# H2-Aa, H-2 class II histocompatibility antigen, A-B alpha chain in Mus musculus

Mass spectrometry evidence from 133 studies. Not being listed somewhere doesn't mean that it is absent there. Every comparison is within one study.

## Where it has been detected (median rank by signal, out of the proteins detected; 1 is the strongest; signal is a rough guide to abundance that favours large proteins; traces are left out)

* cortical thymic epithelial cells [rank 43 of 2900 (1 study)]
* spinal cord macrophages [rank 95 of 8400 (1 study)]
* splenic red pulp macrophages [rank 200 of 6400 (1 study)]
* marginal zone B cells [rank 180 of 4900 (1 study)]
* splenic marginal zone B cells [rank 180 of 4900 (1 study)]
* activated B cells [rank 250 of 7800 (2 studies)]
* intestinal dendritic cells [rank 77 of 580 (1 study)]
* MutuDC cells [rank 260 of 6400 (1 study)]
* B cells [rank 310 of 6000 (3 studies, 290 to 330)]
* spleen B cells [rank 400 of 5900 (2 studies, 260 to 540)]
* spleen [rank 430 of 5700 (12 studies, middle half 330 to 1100)]
* bone marrow-derived dendritic cells [rank 380 of 2900 (2 studies, 100 to 650)]
* bone marrow-derived dendritic cells (Mus musculus with Murine coronavirus) [rank 360 of 2600 (1 study)]
* dorsal root ganglion macrophages [rank 320 of 1900 (1 study)]
* intestine [rank 680 of 7600 (3 studies, 600 to 2700)]
* thymus [rank 770 of 7800 (3 studies, 360 to 1900)]
* type II pneumocytes [rank 390 of 1600 (1 study)]
* feces [rank 360 of 990 (1 study)]
* liver-recruited macrophages [rank 1000 of 4600 (1 study)]
* subcutaneous white adipose tissue [rank 1400 of 6900 (2 studies, 720 to 2100)]
* small intestine epithelium [rank 1200 of 4900 (1 study)]
* liver sinusoidal endothelial cells [rank 1400 of 6500 (1 study)]
* ileum [rank 700 of 1600 (3 studies, 660 to 900)]
* sublingual gland [rank 1100 of 3900 (1 study)]
* ileum (Mus musculus with Schistosoma mansoni) [rank 590 of 1100 (1 study)]
* lung [rank 1400 of 5700 (14 studies, middle half 1000 to 3100)]
* gonadal white adipocytes [rank 1600 of 7600 (1 study)]
* colonic mucus [rank 760 of 1500 (1 study)]
* bone marrow [rank 1500 of 5800 (2 studies, 1400 to 1700)]
* epididymal white adipose tissue [rank 1600 of 5500 (4 studies, 1300 to 2100)]
* peritoneal exudate cells [rank 1500 of 4700 (1 study)]
* colon [rank 1400 of 3900 (7 studies, 710 to 2500)]
* small intestine [rank 1900 of 6900 (1 study)]
* peritoneal macrophages [rank 1900 of 6800 (1 study)]
* skin [rank 1200 of 2600 (2 studies, 790 to 1600)]
* preosteoclasts [rank 1800 of 5600 (1 study)]
* alveolar macrophages [rank 1500 of 4000 (1 study)]
* activated T cells [rank 1100 of 2300 (1 study)]
* mammary xenograft tumor (Homo sapiens with Mus musculus) [rank 2200 of 8100 (1 study)]
* lung tumor [rank 1800 of 5000 (2 studies, 650 to 2900)]
* cecum [rank 1600 of 4200 (1 study)]
* lacrimal gland [rank 980 of 1500 (1 study)]
* stomach [rank 2200 of 7700 (1 study)]
* kidney (Mus musculus with Mouse kidney parvovirus) [rank 1200 of 2100 (1 study)]
* visceral adipose tissue [rank 2100 of 6300 (2 studies, 2100 to 2200)]
* activated splenocytes [rank 1900 of 5000 (1 study)]
* submandibular gland [rank 1700 of 3900 (1 study)]
* subcutaneous adipose tissue [rank 2200 of 6200 (2 studies, 1600 to 2800)]
* jejunum [rank 2600 of 7600 (2 studies, 440 to 4800)]
* bone marrow pro/pre-B cells [rank 1900 of 4200 (1 study)]
* sciatic nerve [rank 2300 of 5800 (2 studies, 1900 to 2700)]
* proximal colon [rank 2500 of 5900 (1 study)]
* colon epithelial cells [rank 2700 of 7300 (2 studies, 2000 to 3500)]
* distal colon [rank 2500 of 6000 (1 study)]
* lineage-negative bone marrow cells [rank 2100 of 4000 (1 study)]
* pancreatic islets [rank 2700 of 5900 (5 studies, 580 to 5600)]
* diaphragm [rank 2900 of 6100 (1 study)]
* adipose tissue [rank 3000 of 6500 (1 study)]
* microglia [rank 3200 of 7400 (3 studies, 870 to 5800)]
* oocytes [rank 2200 of 3700 (1 study)]
* peritoneal mast cells [rank 2800 of 4700 (1 study)]
* T cells [rank 3000 of 5100 (2 studies, 2000 to 4000)]
* kidney [rank 3200 of 5400 (8 studies, middle half 2700 to 3800)]
* liver [rank 3500 of 6600 (11 studies, middle half 3000 to 4700)]
* ovary [rank 3300 of 5900 (1 study)]
* thoracic aorta [rank 3900 of 7900 (1 study)]
* dorsal root ganglion [rank 4000 of 7900 (3 studies, 2800 to 4900)]
* brown adipose tissue [rank 3600 of 6100 (3 studies, 3100 to 3700)]
* bone marrow-derived macrophages [rank 4300 of 7200 (2 studies, 3200 to 5300)]
* paw skin [rank 4200 of 6900 (2 studies, 3600 to 4800)]
* colon epithelium (Mus musculus with Citrobacter rodentium) [rank 4100 of 6300 (1 study)]

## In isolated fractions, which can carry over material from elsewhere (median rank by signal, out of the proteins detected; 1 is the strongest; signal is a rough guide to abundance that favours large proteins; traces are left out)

* splenic dendritic cells, intracellular compartment [rank 30 of 1500 (1 study)]
* splenic dendritic cells, plasma membrane [rank 35 of 1400 (1 study)]
* cytotoxic T cells, extracellular vesicles [rank 150 of 1500 (1 study)]
* bone marrow, membranes [rank 430 of 8500 (1 study)]
* lung, extracellular vesicles [rank 550 of 2600 (1 study)]
* adipocytes, extracellular vesicles [rank 470 of 1800 (1 study)]
* bone marrow, cytoplasm [rank 1400 of 7300 (1 study)]
* gonadal white adipocytes, culture medium [rank 1500 of 6900 (1 study)]
* lung, nuclear extract [rank 1700 of 7400 (1 study)]

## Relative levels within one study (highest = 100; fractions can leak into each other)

* spleen 100, lung 43, thymus 7, kidney 1
* fractions of 4T1 cells: blebbisomes 100

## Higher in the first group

* Eif4a1 knockout vs wild type [splenic B cells from Cd23-cre mice activated for 24 h on CD40L-expressing feeder cells with IL-4]: 1.5× (n=3)
* LPS + IL-4 stimulation vs naive [primary B cells from mouse lymph nodes, activated in culture]: 4.1× (n=3)
* activated vs naive [primary B cells from mouse lymph nodes]: 3.2× (n=3)
* LPS and IL-4 (24 h) vs naive [CD19+ B cells sorted from lymph nodes of adult C57BL/6 mice]: 2.7× (n=3)
* anti-CD40 (40 h) vs naive [B cells purified from lymph nodes of adult C57BL/6 mice]: 2.1× (n=3)
* anti-CD40 + IL-4 (40 h) vs naive [B cells purified from lymph nodes of adult C57BL/6 mice]: 2.6× (n=3)
* anti-IgM + anti-CD40 + IL-4 (40 h) vs naive [B cells purified from lymph nodes of adult C57BL/6 mice]: 2× (n=3)
* anti-IgM + IL-4 (40 h) vs naive [B cells purified from lymph nodes of adult C57BL/6 mice]: 2.2× (n=3)
* Compound 27 Elovl1 inhibitor (5 days) vs vehicle [cytoplasmic fraction of bone marrow cells from INR leukemic mice co-cultured with bone marrow endothelial cells]: 2.2× (n=3)
* Compound 27 Elovl1 inhibitor (7 days) vs vehicle [membrane fraction of bone marrow cells from INR leukemic mice co-cultured with bone marrow endothelial cells]: 1.9× (n=3)
* Emc3 knockout vs floxed control [brown adipose tissue of mice]: 2.1× (n=3)
* DSS-induced colitis vs healthy control [colon of adult C57BL/6 mice]: 1.5× (n=2)
* Citrobacter rodentium infection (14 days) vs uninfected, in Dhps floxed mice [isolated colonic epithelial cells of mice]: 7.7× (n=4)
* Citrobacter rodentium infection (14 days) vs uninfected, in epithelial Dhps-deleted mice [isolated colonic epithelial cells of mice]: 6.4× (n=3)
* treated vs untreated [distal colon of mice]: 2.1× (n=8)
* muscle-specific Taz knockout vs wild type, both on high-fat control diet [gastrocnemius muscle of adult male mice]: 1.9× (n=5)
* wild-type Citrobacter rodentium infection vs uninfected [intestinal epithelial cells isolated from the colon of mice]: 1.9× (n=2)
* unilateral ureteral obstruction vs sham operation [kidney of adult mice]: quantified only in UUO (n=5)
* 4 weeks vs 1 week of age [kidney of C57BL/6J mice]: 9.2× (n=10)
* liver-specific Uox knockout vs control [kidney of mice with hepatocyte-specific Uox deletion and control mice]: 5.5× (n=6)
* AML1-ETO-driven vs MLL-AF9-driven leukemia [leukemia stem cell-enriched GFP+Kit+ bone marrow cells from mice transplanted with LSK cells transduced with an oncogene]: 14× (n=4)
* hepatocyte Tsc1 knockout vs wild type [livers of adult female mice after 24 h fasting]: 1.8× (n=4)
* hepatocyte Tsc1 knockout with RagA GTP vs wild type [livers of adult female mice after 24 h fasting]: 2.9× (n=4)
* advanced NASH (fibrotic) vs normal [liver of mice]: 6.5× (n=8)
* fast food-mimicking diet vs low-fat diet, both at 22 °C for 24 weeks [liver of adult male mice]: 3× (n=6)
* bleomycin vs saline, in Vcan heterozygous mice [lung tissue of mice]: 2.3× (n=3)
* Neisseria OMVs (50 µg/mL, 24 h) vs PBS [mouse macrophages in culture]: 2.1× (n=3)
* APP NL-G-F knock-in vs wild type, 6 months old [CD11b-positive microglia isolated from cerebrum of mice]: 2.4× (n=3)
* APP NL-G-F knock-in vs wild type, 12 months old [CD11b-positive microglia isolated from cerebrum of mice]: quantified only in APP-KI 12 mo (n=3)
* human P301L tau AAV vs control AAV, without prior alcohol [FACS-sorted microglia from brains of adult C57BL/6 mice]: 6.3× (n=15)
* TBI with hASC small extracellular vesicles vs sham [FACS-sorted microglia from the ipsilateral brain hemisphere of 3-month-old male C57BL/6 mice]: quantified only in TBI sEV (n=5)
* bafilomycin A1 vs mock [MutuDC dendritic cell line from mouse]: 2.2× (n=3)
* postnatal day 15 vs day 10 [oocytes isolated from mouse ovaries]: 3.3× (n=6)
* treated vs untreated [proximal colon of mice]: 1.7× (n=8)
* IFN-γ activation vs resting [phagosomes isolated from RAW264.7 mouse macrophages]: quantified only in IFN-γ (n=3)
* 14-week-old vs 4-week-old females [sciatic nerve of C57BL/6J mice]: 3.1× (n=3)
* 4 weeks vs 1 week of age [spleen of C57BL/6J mice]: 6.8× (n=10)
* Marchf1 knockout vs wild type [splenic dendritic cells of mice]: 12× (n=2)

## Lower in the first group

* leukemia with heterozygous mutant IL7R vs control pro/pre-B cells [sorted CD45-intermediate B220-intermediate IgM-negative pro- and pre-B cell precursors from bone marrow of mice]: quantified only in control pro/pre-B (n=3)
* CRM12 C. rodentium-attached cells (6 dpi) vs uninfected [EpCAM+ colonic epithelial cells sorted from distal colon of C57BL/6 mice]: 1.8× (n=3)
* C. rodentium-attached vs non-attached cells, wild-type infection at 6 dpi [EpCAM+ colonic epithelial cells sorted from distal colon of C57BL/6 mice]: 1.8× (n=3)
* medium from Atg7 knockout adipocytes vs medium from wild type adipocytes, both on high-fat diet [medium conditioned for 24 h by gonadal white adipose tissue adipocytes from high-fat-diet-fed mice]: 1.9× (n=4)
* ischemia-reperfusion injury vs sham, both on control diet [kidney of male mice]: 2.5× (n=3)
* CpG vs mock [MutuDC dendritic cell line from mouse]: 1.5× (n=3)
* 24 h 2D culture of primary hepatocytes vs whole liver [primary hepatocytes isolated from liver of adult male C57BL/6NTac mice and 2D-cultured vs liver of adult male C57BL/6NTac mice]: quantified only in Liver (n=8)
* cold (5 °C) vs thermoneutral (30 °C), 3 weeks [subcutaneous white adipose tissue of male C57BL/6J mice]: 3.1× (n=5)

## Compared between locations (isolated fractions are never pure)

* kidney vs liver, ZT7 [Mus musculus nuclear extract]: 2.8× higher (n=3)
* Lgr5-high cells vs Lgr5-low cells [Mus musculus]: 1.8× lower (n=12)
* lung vs kidney [Mus musculus]: 39× higher (n=3)
* lung vs liver, ZT7 [Mus musculus nuclear extract]: 11× higher (n=3)
* sorted mast cells vs total peritoneal exudate cells [Mus musculus]: 2.1× lower (n=6)
* pDC vs cDC1 [Mus musculus]: 5× lower (n=4)
* pDC vs cDC2 [Mus musculus]: 1.9× lower (n=4)
* thymus vs spleen [Mus musculus]: 16× lower (n=3)